GLUD2 (Glutamate dehydrogenase 2, mitochondrial), Homo sapiens

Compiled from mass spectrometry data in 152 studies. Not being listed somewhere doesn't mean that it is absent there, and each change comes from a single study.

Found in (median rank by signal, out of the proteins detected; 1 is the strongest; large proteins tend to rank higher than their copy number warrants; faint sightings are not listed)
• medulla oblongata	#48 of 2900 (1 study)
• temporal lobe	#110 of 3800 (1 study)
• parietal cortex	#180 of 3700 (1 study)
• occipital cortex	#180 of 3800 (1 study)
• prostate	#230 of 4700 (2 studies, 190 to 280)
• aortic smooth muscle cells	#260 of 5300 (1 study)
• endometrium	#220 of 4000 (1 study)
• placenta	#210 of 2500 (1 study)
• anus	#260 of 2600 (1 study)
• BE(2)-C cells	#460 of 7400 (1 study)
• ventricular zone	#350 of 2600 (1 study)
• testis	#520 of 5700 (1 study)
• K029A cells	#620 of 6600 (1 study)
• seminal vesicle	#340 of 1800 (1 study)
• tonsil	#370 of 2200 (1 study)
• medulloblastoma	#710 of 7200 (1 study)
• thyroid	#390 of 2100 (2 studies, 200 to 580)
• Caki-1 cells	#420 of 2200 (1 study)
• SEM cells	#850 of 8100 (1 study)
• ACH-3P cells	#490 of 2600 (1 study)
• ovary	#470 of 2300 (1 study)
• colorectal cancer organoids	#820 of 6400 (1 study)
• 786-O cells	#540 of 1600 (1 study)
• appendix	#720 of 2000 (1 study)
• cortical plate	#830 of 2600 (1 study)
• Huh7 cells (Homo sapiens with MERS coronavirus)	#1400 of 6900 (1 study)
• hCMEC/D3 cells	#1000 of 3200 (1 study)
• SiHa cells	#710 of 1400 (1 study)
• OCI cells	#1000 of 2900 (1 study)
• pancreas	#1100 of 3300 (2 studies, 760 to 1400)
• bile duct	#1400 of 4600 (1 study)
• adrenal gland	#1400 of 4900 (2 studies, 200 to 2700)
• OVCAR-3 cells	#1800 of 7300 (1 study)
• urinary bladder	#900 of 1600 (1 study)
• intermediate monocytes	#1500 of 4100 (1 study)
• dentate gyrus	#1600 of 4900 (1 study)
• spleen	#1300 of 3200 (1 study)
• PEO1 cells	#2000 of 6300 (1 study)
• MO3.13 cells	#1100 of 1700 (1 study)
• Hep3B2.1-7 cells	#2200 of 6600 (1 study)
• liver spheroids	#2100 of 5900 (1 study)
• white matter	#1400 of 2600 (1 study)
• decidua	#1300 of 1900 (1 study)
• THP-1 macrophages	#2200 of 5500 (4 studies, 550 to 4300)
• primary hepatocytes	#2200 of 5400 (2 studies, 2000 to 2300)
• OV81.2 cells	#2700 of 7200 (1 study)
• OV231 cells	#2800 of 7200 (1 study)
• kidney tubules	#2300 of 5000 (1 study)
• hepatocytes	#2300 of 4800 (4 studies, 1700 to 2700)
• SK-MEL-2 cells	#2700 of 6600 (1 study)
• Huh7 cells	#2900 of 7600 (7 studies, 62 to 5500)
• Huh7 cells (Homo sapiens with Severe acute respiratory syndrome coronavirus 2)	#3000 of 7600 (1 study)
• liver	#2400 of 4800 (14 studies, middle half 1400 to 3000)
• hepatocyte spheroids	#2000 of 3400 (2 studies, 1700 to 2400)
• kidney	#2800 of 6400 (1 study)
• hepatic progenitor cells	#2000 of 3400 (1 study)
• Huh1 cells	#2700 of 5900 (2 studies, 800 to 4600)
• pancreatic duct-like organoids	#2300 of 4200 (1 study)
• ovarian carcinoma	#2400 of 4400 (1 study)
• differentiated neural progenitor cells	#2900 of 5900 (1 study)
• kidney cortex	#2600 of 4600 (2 studies, 2100 to 3100)
• MCF-7 cells	#2600 of 4600 (6 studies, 350 to 3900)
• K562 cells	#3300 of 7100 (9 studies, middle half 2900 to 4800)
• retinal pigment epithelium	#3300 of 7100 (1 study)
• Calu-3 cells	#3400 of 7400 (2 studies, 3200 to 3700)
• induced hepatocytes	#3100 of 5900 (1 study)
• cerebral organoids	#2900 of 5300 (2 studies, 1100 to 4700)
• cultured adipocytes	#3100 of 6000 (1 study)
• A549 cells	#3500 of 7200 (5 studies, 280 to 4200)
• Huh7 cells (Homo sapiens with SARS coronavirus)	#3400 of 6500 (1 study)
• cerebral cortex	#3000 of 4700 (2 studies, 1600 to 4400)
• NCI-H2030 cells	#3500 of 6200 (1 study)
• THP-1 cells	#3300 of 5500 (2 studies, 1900 to 4700)
• MCF7 and T47D cells	#3900 of 7400 (1 study)
• Calu-3 cells (Homo sapiens with Severe acute respiratory syndrome coronavirus 2)	#3900 of 7400 (3 studies, 3100 to 4400)
• thoracic aorta	#3900 of 6800 (1 study)
• A549 cells (Homo sapiens with Influenza A virus)	#4400 of 8800 (2 studies, 4100 to 4800)
• kidney tubulointerstitium	#4000 of 6800 (1 study)
• THP-1 macrophages (Homo sapiens with Vaccinia virus)	#4100 of 7200 (1 study)
• HAP1 cells	#4100 of 6700 (4 studies, 2800 to 4800)
• 293T cells	#4400 of 7600 (1 study)
• 293T cells (Homo sapiens with Severe acute respiratory syndrome coronavirus 2)	#4500 of 7600 (1 study)
• mesenchymal stem cells	#4500 of 7500 (1 study)
• melanoma	#4500 of 7300 (3 studies, 540 to 5000)
• A549-hACE2 cells	#4300 of 6700 (1 study)
• A549-hACE2 cells (Homo sapiens with Severe acute respiratory syndrome coronavirus 2)	#4300 of 6700 (1 study)
• prefrontal cortex	#4900 of 8500 (1 study)
• SK-MEL-28 cells	#4500 of 7000 (2 studies, 2200 to 6800)
• TT cells	#4800 of 8100 (1 study)
• GSC456 glioblastoma stem cells	#4500 of 7000 (1 study)
• iPSC-derived cardiomyocytes	#5100 of 8600 (2 studies, 3100 to 7200)
• WM239A cells	#4800 of 7200 (1 study)
• MEL202 R625G-DEG cells	#5400 of 7900 (1 study)
• PSN1 cells	#5800 of 8900 (1 study)

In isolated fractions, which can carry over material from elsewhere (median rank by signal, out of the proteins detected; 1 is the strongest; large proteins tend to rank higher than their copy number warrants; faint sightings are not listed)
• liver, RIPA-soluble fraction	#34 of 2200 (1 study)
• HEK293T cells, mitochondria	#90 of 2700 (1 study)
• K562 cells, mitochondria	#110 of 3100 (1 study)
• K562 cells, lysosomes	#190 of 3700 (1 study)
• middle frontal gyrus, membranes	#140 of 1700 (1 study)
• HEK293 cells, soluble fraction	#340 of 4300 (1 study)
• MDA-MB-231 cells, mitochondria	#250 of 2100 (1 study)
• MCF-12F cells, mitochondria	#260 of 2100 (1 study)
• NCCIT cells, membranes	#380 of 3400 (1 study)
• K562 cells, mitochondria soluble fraction	#310 of 2200 (1 study)
• T47D cells, mitochondria	#410 of 2100 (1 study)
• K562 cells, lysosomal insoluble fraction	#620 of 3600 (1 study)
• HEK293T cells, microsomes	#1200 of 6400 (1 study)

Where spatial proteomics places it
• mitochondrion	U2OS cells, THP-1 cells
• nucleus (UniProt gives mitochondrion)	NCI-H1975 cells, NCI-H727 cells

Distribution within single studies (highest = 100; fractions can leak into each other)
• biliary tract cancer cell lines 100, skin cancer cell lines 50, autonomic ganglia cancer cell lines 31, liver cancer cell lines 17, down to pleura cancer cell lines 1
• SK-BR-3 cells 100, LCC2 cells 82, HCC1187 cells 74, MCF7 cells 67, down to HCC1569 cells 27
• HCC1419 cells 100, MCF7 cells 98, T47D cells 85, CAL-51 cells 48, down to MDA-MB-157 cells 35
• SUM185PE cells 100, HCC1599 cells 39, BT-549 cells 39, MDA-MB-453 cells 39, down to MDA-MB-231 cells 33
• hepatocytes 100
• SK-MEL-3 cells 100, G-361 cells 93, SK-MEL-1 cells 57, RPMI-7951 cells 39, down to A375 cells 29
• PLC/PRF/5 cells 100, Hep3B cells 24, Huh7 cells 18, HuH-1 cells 14, down to HLE cells 1
• SK-MEL-2 cells 100, K562 cells 43, MCF7 cells 30, NCI-H2030 cells 30, down to SK-MEL-147 cells 9
• K562 cells 100, NOMO-1 cells 11
• fractions of HEK293T cells: whole 100, REEP5-positive ER membrane vesicles 30, microsomes 27
• fractions of HEK293T cells: whole 100, SEC61b-positive ER membrane vesicles 40, microsomes 38

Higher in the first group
• rosiglitazone vs solvent control — adipocytes differentiated in culture from stromal vascular fraction cells of human subcutaneous adipose tissue — quantified only in rosiglitazone (n=7)
• YRDC knockdown vs control knockdown, both in high threonine medium — human GSC456 glioblastoma stem cells — 2.1× (n=4)
• MERS-CoV infection (24 h) vs mock — human Huh7 hepatoma cells — 1.5× (n=3)
• induced hepatocytes vs iPSCs, both control — induced hepatocytes differentiated from human iPSCs in culture vs human induced pluripotent stem cells — quantified only in iHep control (n=5)
• day 4 vs day 0 of neuronal differentiation — H9 human embryonic stem cells differentiating into induced neurons by NGN2 induction — 1.3× (n=2)
• day 6 vs day 0 of neuronal differentiation — H9 human embryonic stem cells differentiating into induced neurons by NGN2 induction — 1.3× (n=2)
• day 8 vs day 0 of neuronal differentiation — H9 human embryonic stem cells differentiating into induced neurons by NGN2 induction — 1.4× (n=2)
• day 60 vs day 5 of maturation, wild type — human iPSC-derived cardiomyocytes — 2.2× (n=3)
• iPSC-derived endothelial cells (day 21) vs undifferentiated iPSCs — human iPSC-derived endothelial cells vs human induced pluripotent stem cells — 4.7× (n=3)
• day 9 of differentiation vs day 0 iPSCs — human Ff-I01 iPSCs differentiated into hepatocyte-like cells in 2D culture — 2.8× (n=3)
• day 11 of differentiation vs day 0 iPSCs — human Ff-I01 iPSCs differentiated into hepatocyte-like cells in 2D culture — 7.9× (n=3)
• day 13 of differentiation vs day 0 iPSCs — human Ff-I01 iPSCs differentiated into hepatocyte-like cells in 2D culture — 15× (n=3)
• day 17 of differentiation vs day 0 iPSCs — human Ff-I01 iPSCs differentiated into hepatocyte-like cells in 2D culture — 17× (n=2)
• day 21 of differentiation vs day 0 iPSCs — human Ff-I01 iPSCs differentiated into hepatocyte-like cells in 2D culture — 11× (n=3)
• PMA vs untreated, in SNORD127-inactivated cells — human K562 cells with SNORD127 gene inactivated — 1.7× (n=3)
• PMA vs untreated, in SNORD91A-inactivated cells — human K562 cells with SNORD91A gene inactivated — 1.8× (n=4)
• hepatocellular carcinoma vs intrahepatic cholangiocarcinoma on normal liver — fresh-frozen tumour tissue from patients with liver or bile duct cancers — 2.6× (n=6)
• lymphocyte-rich hepatocellular carcinoma vs adjacent normal tissue — formalin-fixed paraffin-embedded liver tissue from patients with hepatocellular carcinoma — 1.6× (n=13)
• day 2 vs day 0 of adipogenic induction, no inhibitor — human mesenchymal stem cells during induced adipogenic differentiation — 2.5× (n=3)
• day 8 vs day 0 of neuronal induction, 2D culture — human ReNcell neural stem cells differentiated into neurons — 1.5× (n=2)
• day 18 vs day 0 of neuronal induction, 2D culture — human ReNcell neural stem cells differentiated into neurons — 1.9× (n=2)
• day 8 vs day 0 of neuronal induction, 3D culture — human ReNcell neural stem cells differentiated into neurons — 1.5× (n=2)
• day 18 vs day 0 of neuronal induction, 3D culture — human ReNcell neural stem cells differentiated into neurons — 1.8× (n=2)
• Semliki Forest virus infection vs mock — human THP-1 cells — 1.7× (n=4)
• PMA-differentiated M0 macrophages vs undifferentiated THP-1 monocytes — PMA-differentiated human THP-1 macrophages vs human THP-1 cells — 2.6× (n=3)

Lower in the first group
• DZNep vs vehicle, SARS-CoV-2 infected — human A549-ACE2 cells — quantified only in SARS-CoV-2 vehicle (n=4)
• HNF4A DNA-binding domain deletion vs wild type, at day 9 — hepatic progenitor cells (day 9 of differentiation) derived from human embryonic stem cells — 6.2× (n=4)
• HNF4A SUMO consensus motif mutant (K365R, D367A) vs wild type, at day 9 — hepatic progenitor cells (day 9 of differentiation) derived from human embryonic stem cells — 2.4× (n=4)
• passage 0 vs day 17 of differentiation — human induced pluripotent stem cells differentiated into keratinocytes in culture — 1.8× (n=5)
• erdafitinib-resistant vs parental — human JMSU1 bladder cancer cells — quantified only in parental (n=3)
• MYLIP knockdown vs non-targeting control — lysosomes isolated by Lyso-IP from human K562 CRISPRi cells (total lysosomal extract) — 1.4× (n=3)
• severe alcohol-related hepatitis vs healthy liver — RIPA-soluble protein fraction of human liver tissue — 3.8× (n=11)
• alcohol-related cirrhosis vs healthy liver — RIPA-soluble protein fraction of human liver tissue — 2.5× (n=11)
• squamous cell carcinoma vs adenocarcinoma — early-stage non-small cell lung cancer tumours — 1.3× (n=32)
• long-term estrogen-deprived (LTED) vs parental, both serum-starved and unstimulated — human MCF7 breast cancer cells — 2.2× (n=3)
• tamoxifen-resistant (TAMR) vs parental, both serum-starved and unstimulated — human MCF7 breast cancer cells — 2× (n=3)
• tamoxifen-resistant (TAMR) cells with 4-hydroxytamoxifen vs parental cells in normal medium — human MCF7 breast cancer cells — 2.1× (n=3)
• long-term estrogen deprivation vs parental regular medium — human MCF7 breast cancer cells — 2.2× (n=3)
• 48 h after enzymatic dissociation vs undissociated monolayer — human induced pluripotent stem cell-derived retinal pigment epithelium monolayers — 1.5× (n=3)

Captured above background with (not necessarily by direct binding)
• TLR7 probe vs IgG control — streptavidin pull-downs of cell-surface proximity-labelled human MEL562 melanoma cells — quantified only in TLR7 probe (n=3)

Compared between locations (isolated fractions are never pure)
• cortical plate vs ventricular zone — microdissected layers of human developing neocortex — 2.7× lower (n=4, technical repeats)
• microsomes vs cell lysate — human HEK293T cells expressing cleavable epitope-tagged REEP5 — 3.7× lower (n=3)
• microsomes vs cell lysate — human HEK293T cells expressing cleavable epitope-tagged SEC61b — 2.6× lower (n=3)
• hepatic stellate cells vs hepatocytes — Homo sapiens — quantified only in Hepatocytes (n=3)
• liver sinusoidal endothelial cells vs hepatocytes — Homo sapiens — quantified only in Hepatocytes (n=3)